551968 Aldose reductase in Apis mellifera

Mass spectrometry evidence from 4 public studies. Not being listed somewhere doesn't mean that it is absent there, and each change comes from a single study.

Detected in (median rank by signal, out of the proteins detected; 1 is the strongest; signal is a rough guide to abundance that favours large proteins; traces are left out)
sperm; rank 31 of 1800 (2 studies, 9 to 53)
whole body; rank 81 of 1700 (1 study)
venom; rank 230 of 450 (1 study)